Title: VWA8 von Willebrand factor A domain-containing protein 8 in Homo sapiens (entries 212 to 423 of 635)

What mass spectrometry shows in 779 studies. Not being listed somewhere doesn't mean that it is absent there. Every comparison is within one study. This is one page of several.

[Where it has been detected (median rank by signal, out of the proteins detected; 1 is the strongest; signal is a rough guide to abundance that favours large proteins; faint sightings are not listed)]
• HFFF-TERT fibroblasts — no. 2300 of 6900 (2 studies, 1700 to 2900)
• organotypic epidermis — no. 2300 of 6700 (1 study)
• Purkinje cells — no. 1600 of 3400 (1 study)
• HFFF-TERT fibroblasts (Homo sapiens with Vaccinia virus) — no. 2400 of 6900 (2 studies, 1700 to 3000)
• naive T cells — no. 2100 of 5400 (1 study)
• colon mucosa — no. 1900 of 4600 (2 studies, 1700 to 2200)
• DKFZ-BT66 cells — no. 2100 of 5700 (1 study)
• AsPC-1 cells — no. 2100 of 5300 (2 studies, 1400 to 2800)
• iPSC-derived cardiomyocytes — no. 2200 of 6000 (5 studies, 1600 to 3200)
• KBM-7 cells — no. 2500 of 7500 (1 study)
• DLD-1 cells — no. 2300 of 6600 (5 studies, 2000 to 2600)
• trophoblast stem cells — no. 2100 of 5200 (2 studies, 980 to 3200)
• oocytes — no. 1300 of 1900 (1 study)
• temporal cortex — no. 2000 of 4800 (2 studies, 1900 to 2100)
• colon cancer cells — no. 2300 of 6100 (1 study)
• iPSC-derived neuronal cells — no. 2600 of 7600 (1 study)
• aortic smooth muscle cells — no. 2100 of 5300 (1 study)
• OVCAR-3 cells — no. 2800 of 8700 (2 studies, 2200 to 3300)
• KM12SM cells — no. 2400 of 6700 (1 study)
• CD34+ hematopoietic stem/progenitor cells — no. 2500 of 7000 (1 study)
• KG-1a cells — no. 2300 of 6000 (1 study)
• mesenchymal stem cells — no. 2500 of 6900 (2 studies, 1300 to 3700)
• SiHa cells (Homo sapiens with Human papillomavirus type 16) — no. 1900 of 3900 (1 study)
• OE33 cells — no. 2200 of 5500 (1 study)
• liver metastasis — no. 2500 of 7000 (1 study)
• NCI-H660 cells — no. 2900 of 9500 (1 study)
• CD4+ T cells — no. 2600 of 7700 (2 studies, 2100 to 3200)
• OV81.2 cells — no. 2500 of 7200 (1 study)
• PL-21 cells — no. 2300 of 5700 (1 study)
• SK-N-SH cells (Homo sapiens with Severe acute respiratory syndrome coronavirus 2) — no. 2000 of 4600 (1 study)
• olfactory neuroepithelial cells — no. 1600 of 2900 (1 study)
• NB1 cells — no. 2800 of 8300 (2 studies, 1800 to 3700)
• cardiac organoids — no. 2200 of 5200 (2 studies, 1900 to 2500)
• T24 cells — no. 2300 of 5700 (3 studies, 1800 to 2900)
• bronchial epithelial cells — no. 2200 of 5500 (1 study)
• exocrine pancreas — no. 2300 of 5800 (2 studies)
• rectal cancer — no. 1900 of 4000 (1 study)
• iPSC-derived endothelial cells — no. 2500 of 6700 (1 study)
• nasal epithelium ALI culture (Homo sapiens with Severe acute respiratory syndrome coronavirus 2) — no. 2000 of 4300 (1 study)
• skin fibroblasts — no. 2000 of 4300 (4 studies, 280 to 6000)
• lung tumor — no. 2400 of 5900 (2 studies, 1500 to 3300)
• HCT116 cells — no. 2400 of 6300 (21 studies, middle half 1400 to 2700)
• glioma stem cells — no. 2800 of 8500 (2 studies, 2100 to 3500)
• pericytes (Homo sapiens with Severe acute respiratory syndrome coronavirus 2) — no. 2500 of 6500 (1 study)
• HLE-B3 cells — no. 2100 of 4600 (1 study)
• bronchial epithelial cells (Homo sapiens with Severe acute respiratory syndrome-related coronavirus) — no. 2300 of 5400 (1 study)
• pericytes (Homo sapiens with Human immunodeficiency virus 1 with Severe acute respiratory syndrome coronavirus 2) — no. 2500 of 6500 (1 study)
• SK-MEL-147 cells — no. 2800 of 8000 (1 study)
• testis — no. 1900 of 3900 (2 studies, 390 to 3500)
• Huh7 cells — no. 2700 of 7400 (9 studies, middle half 1800 to 3700)
• granulosa cells — no. 2100 of 4600 (1 study)
• MD55A3 cells — no. 2800 of 7700 (1 study)
• HEL92.1.7 cells — no. 2400 of 5800 (1 study)
• A549-ACE2 cells (Homo sapiens with Severe acute respiratory syndrome coronavirus 2) — no. 2400 of 5500 (2 studies, 1400 to 3300)
• nasal epithelium ALI culture — no. 2100 of 4300 (1 study)
• OECM-1 cells — no. 2600 of 6700 (1 study)
• head and neck squamous cell carcinoma tumor — no. 3100 of 9200 (1 study)
• colorectal adenoma — no. 2300 of 5200 (2 studies, 1700 to 2900)
• prostate cancer organoids — no. 2700 of 7100 (1 study)
• neural stem cells — no. 3000 of 8400 (2 studies, 1600 to 4400)
• Huh1 cells — no. 2500 of 5900 (2 studies, 1100 to 3900)
• myocardium — no. 1700 of 2800 (1 study)
• CD4+CCR6+ T cells — no. 2300 of 5000 (1 study)
• T-REx-293 cells — no. 2700 of 7100 (2 studies, 2300 to 3200)
• MOLM-13 cells — no. 2900 of 7600 (2 studies, 2500 to 3200)
• medulloblastoma — no. 2900 of 7700 (2 studies, 2400 to 3300)
• induced pluripotent stem cells — no. 2900 of 7700 (13 studies, middle half 2600 to 3700)
• VCaP cells — no. 2800 of 7100 (1 study)
• RPMI-8226 cells — no. 2600 of 6200 (2 studies, 2400 to 2800)
• bronchial epithelial cells (Homo sapiens with Severe acute respiratory syndrome coronavirus 2) — no. 2400 of 5400 (1 study)
• melanoma — no. 2800 of 7400 (2 studies, 2200 to 3400)
• limbal epithelial stem cells — no. 2100 of 4100 (1 study)
• Mast97 cells — no. 3100 of 8700 (1 study)
• MelJuSo cells — no. 2700 of 6700 (1 study)
• coronary artery smooth muscle cells — no. 2100 of 4000 (1 study)
• cardiac microtissue — no. 1900 of 3300 (1 study)
• iPSC-derived microglia — no. 2700 of 6700 (2 studies, 2600 to 2800)
• Hs 578T cells — no. 2500 of 5800 (1 study)
• LGG275 astrocytoma cells — no. 2400 of 5300 (1 study)
• LM3 cells — no. 2400 of 5300 (1 study)
• OKF6/TERT1 cells — no. 2200 of 4100 (1 study)
• pancreatic cancer cells — no. 2700 of 6300 (3 studies, 78 to 4100)
• monocyte-derived macrophages — no. 2400 of 5100 (4 studies, 1200 to 3200)
• colon — no. 2200 of 4400 (4 studies, 1400 to 3200)
• liver sinusoidal endothelial cells — no. 2800 of 6800 (1 study)
• THP-1 cells — no. 2600 of 6100 (6 studies, 1800 to 4700)
• urothelial tumoroids — no. 2100 of 3800 (1 study)
• temporal artery — no. 2200 of 4200 (1 study)
• anterior lens capsule — no. 2500 of 5500 (1 study)
• occipital cortex — no. 2100 of 3800 (1 study)
• PNT1A cells — no. 2500 of 5300 (1 study)
• U1 cells (Homo sapiens with Human immunodeficiency virus 1) — no. 2700 of 6400 (1 study)
• thyroid gland — no. 2200 of 4100 (2 studies)
• pancreatic tumor epithelium — no. 1900 of 3200 (1 study)
• endometrium — no. 2100 of 4000 (1 study)
• QBI-293 cells — no. 2800 of 7000 (1 study)
• hTERT RPE-1 cells — no. 3000 of 7800 (2 studies, 1400 to 4600)
• PC-3 cells — no. 2600 of 5800 (10 studies, middle half 2000 to 2900)
• NCI-H2030 cells — no. 2700 of 6200 (1 study)
• A673 cells — no. 2700 of 6300 (1 study)
• Capan-2 cells — no. 2400 of 4900 (1 study)
• cultured adipocytes — no. 2700 of 6000 (1 study)
• KURAMOCHI cells — no. 2400 of 5100 (1 study)
• SEM cells — no. 3100 of 8100 (1 study)
• HFF-1 cells (Homo sapiens with Human betaherpesvirus 5) — no. 2400 of 5100 (1 study)
• lung — no. 2900 of 7300 (4 studies, 1900 to 5300)
• chronic lymphocytic leukemia cells — no. 2000 of 3400 (2 studies, 2000 to 2100)
• differentiated neural progenitor cells — no. 2700 of 5900 (1 study)
• U-937 cells — no. 2700 of 6100 (4 studies, 1800 to 3000)
• NB4 cells — no. 2700 of 6000 (1 study)
• QH cells — no. 2100 of 3500 (1 study)
• thoracic aorta — no. 2900 of 6800 (1 study)
• CD8+ CAR-T cells — no. 2800 of 6400 (1 study)
• jejunal enterocytes — no. 2700 of 6200 (1 study)
• germinal vesicle oocytes — no. 2700 of 6000 (1 study)
• Caco-2 cells (Homo sapiens with Severe acute respiratory syndrome coronavirus 2) — no. 2500 of 5100 (4 studies, 1600 to 3100)
• IGROV1 cells — no. 2500 of 5200 (1 study)
• pancreatic tumor — no. 3200 of 8200 (2 studies, 2600 to 3700)
• low-grade serous ovarian cancer cells — no. 2000 of 3400 (1 study)
• NLF cells — no. 2100 of 3600 (1 study)
• tonsil — no. 2500 of 5000 (1 study)
• NBL-S cells — no. 2200 of 3900 (1 study)
• AGS cells — no. 2600 of 5300 (3 studies, 2400 to 2700)
• skin organoid epidermis — no. 3000 of 7100 (1 study)
• HEK293T cells — no. 2800 of 6300 (27 studies, middle half 2400 to 3300)
• SIG-M5 cells — no. 2700 of 5800 (1 study)
• diffuse intrinsic pontine glioma cells — no. 2100 of 3300 (1 study)
• Ewing sarcoma xenograft tumors (Homo sapiens with Mus musculus) — no. 2700 of 5600 (1 study)
• induced neurons — no. 3100 of 7600 (3 studies, 1300 to 3400)
• LP-1 cells — no. 3300 of 8100 (1 study)
• microglia — no. 3100 of 7200 (1 study)
• induced hepatocytes — no. 2800 of 5900 (1 study)
• 143B cells — no. 2500 of 4500 (1 study)
• trophectoderm-like cells — no. 3400 of 8600 (1 study)
• perirhinal cortex — no. 2600 of 4900 (1 study)
• AML cells — no. 2800 of 5800 (4 studies, 1300 to 3300)
• subcutaneous adipose tissue — no. 2300 of 3900 (1 study)
• brain — no. 2800 of 5700 (2 studies, 2700 to 2900)
• substantia nigra — no. 2600 of 5000 (2 studies, 2300 to 3000)
• UM-UC-3 cells — no. 2100 of 3100 (1 study)
• A-498 cells — no. 3200 of 7400 (1 study)
• SK-N-BE(2) cells — no. 3000 of 6600 (2 studies, 2600 to 3400)
• H1299 cells — no. 3200 of 7500 (2 studies, 2200 to 4300)
• choroid plexus organoids — no. 3000 of 6300 (1 study)
• HSC-6 cells — no. 2100 of 3200 (1 study)
• HFF-1 cells — no. 3200 of 7200 (2 studies, 2600 to 3700)
• HEK293 cells — no. 3200 of 7100 (29 studies, middle half 2500 to 3500)
• peripheral blood leukocytes — no. 2400 of 4100 (1 study)
• prostate cancer cells — no. 3400 of 8400 (2 studies, 3300 to 3600)
• low-grade serous ovarian carcinoma cell lines — no. 2800 of 5500 (1 study)
• HEK293 Flp-In cells — no. 3500 of 8400 (1 study)
• K562 cells — no. 3200 of 7000 (13 studies, middle half 2200 to 4100)
• urothelial tumor cells — no. 2300 of 3700 (1 study)
• bronchoalveolar lavage fluid — no. 2600 of 4600 (1 study)
• bone marrow mesenchymal stromal cells — no. 2900 of 5800 (1 study)
• cerebral cortex — no. 2800 of 5500 (3 studies, 2500 to 3600)
• BxPC-3 cells — no. 2200 of 3400 (2 studies)
• 2-cell embryo — no. 3000 of 6100 (1 study)
• cancer-associated fibroblasts — no. 3100 of 6700 (2 studies, 2200 to 4100)
• H4 cells — no. 2700 of 5100 (1 study)
• Merkel cell carcinoma xenograft tumor (Homo sapiens with Mus musculus) — no. 4000 of 11000 (1 study)
• BLM cells — no. 3400 of 7700 (1 study)
• Caco-2 cells — no. 2800 of 5200 (5 studies, 700 to 3100)
• platelets — no. 2200 of 3100 (1 study)
• pluripotent stem cells — no. 2900 of 5600 (1 study)
• MM6 cells — no. 3000 of 5900 (1 study)
• hippocampus — no. 2700 of 4700 (2 studies, 2500 to 2900)
• SaOS-2 cells — no. 3300 of 7000 (1 study)
• MIA PaCa-2 cells — no. 3200 of 6900 (4 studies, 2300 to 4300)
• synovial fibroblasts — no. 3000 of 6000 (1 study)
• CA1 region of hippocampus — no. 2900 of 5300 (1 study)
• A549 cells — no. 3300 of 7200 (19 studies, middle half 2400 to 3500)
• jejunal enteroids — no. 3200 of 6700 (1 study)
• C3A cells — no. 2300 of 3400 (1 study)
• Mono-Mac-6 cells — no. 3100 of 6000 (1 study)
• MEG-01 cells — no. 3400 of 7300 (2 studies, 2300 to 4500)
• LNCaP cells — no. 3200 of 6400 (4 studies, 1600 to 3500)
• midbrain organoids — no. 3200 of 6300 (1 study)
• foreskin fibroblasts — no. 3400 of 7200 (1 study)
• A549 cells (Homo sapiens with Influenza A virus) — no. 3700 of 8600 (3 studies, 1200 to 4000)
• MDA-MB-231 cells — no. 3200 of 6400 (9 studies, middle half 2800 to 4800)
• TIG-3 cells — no. 3300 of 6700 (1 study)
• LS174T cells — no. 3200 of 6000 (1 study)
• JHOC-5 cells — no. 3400 of 6900 (2 studies, 3300 to 3400)
• EOL-1 cells — no. 3100 of 5900 (1 study)
• U251 cells — no. 3300 of 6600 (2 studies, 3100 to 3600)
• iPSC-derived myoblasts — no. 3100 of 5700 (1 study)
• LPS141 cells — no. 3400 of 6600 (1 study)
• T cells — no. 3000 of 5100 (3 studies, 2300 to 3800)
• H441 cells — no. 3700 of 7700 (2 studies, 3300 to 4000)
• U2OS cells — no. 3500 of 7000 (10 studies, middle half 2700 to 3700)
• jejunal mucosa — no. 3300 of 6400 (1 study)
• skin — no. 3000 of 5000 (2 studies, 2400 to 3500)
• HEK293T cells (Homo sapiens with Severe acute respiratory syndrome coronavirus 2) — no. 3000 of 5200 (1 study)
• Kasumi-1 cells — no. 3200 of 5900 (1 study)
• keratinocytes — no. 2800 of 4300 (3 studies, 2400 to 2900)
• MRC-5 cells (Homo sapiens with Simian adenovirus Y25 with Severe acute respiratory syndrome coronavirus 2) — no. 3300 of 5900 (1 study)
• A375 cells — no. 3800 of 8000 (4 studies, 2600 to 4800)
• SW480 cells — no. 3700 of 7400 (6 studies, 1700 to 5200)
• T47D cells — no. 3300 of 5900 (3 studies, 840 to 4000)
• Burkitt lymphoma tumor — no. 3000 of 4900 (1 study)
• RPTEC/TERT1 cells — no. 2700 of 4000 (1 study)
• right atrial appendage — no. 2700 of 3900 (1 study)
• glioblastoma cells — no. 3700 of 7200 (3 studies, 900 to 5100)
• A549 cells (Homo sapiens with Human adenovirus C serotype 5) — no. 3300 of 5600 (1 study)
• SK-OV-3 cells — no. 3000 of 4900 (1 study)
• MRC-5 cells — no. 3400 of 5900 (1 study)
• breast — no. 3600 of 6600 (2 studies, 3300 to 3800)
• dermal fibroblasts — no. 3300 of 5800 (5 studies, 2800 to 5100)
• HD-MB03 cells — no. 2900 of 4300 (2 studies, 2300 to 3500)
• SW620 cells — no. 3600 of 6800 (3 studies, 2900 to 3800)
• ME-1 cells — no. 3400 of 5800 (1 study)